== C3orf20 (Uncharacterized protein C3orf20), Homo sapiens [Q8ND61] ==

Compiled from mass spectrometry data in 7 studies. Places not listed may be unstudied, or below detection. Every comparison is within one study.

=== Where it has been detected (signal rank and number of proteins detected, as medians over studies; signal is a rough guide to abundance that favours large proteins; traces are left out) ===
hCMEC/D3 cells; rank 370 of 3200 (1 study)
dermal fibroblasts; rank 3300 of 5700 (1 study)
sperm; rank 3700 of 6800 (2 studies, 2600 to 4800)

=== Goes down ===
human HEK293T cells; dTAGV-1 (10 µM, 24 h) vs DMSO in parental cells: 1.7x (n=3)

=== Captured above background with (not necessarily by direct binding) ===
anti-FLAG pull-downs from human HEK293T cells; Flag-YTHDC1 pull-down vs empty vector pull-down: 4.6x (n=3)

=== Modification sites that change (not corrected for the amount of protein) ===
S630 phosphorylation (Q8ND61): human BL-2 Burkitt lymphoma cells; 30 min anti-IgM stimulation vs unstimulated, both with DMSO solvent: 1.8x higher (n=2)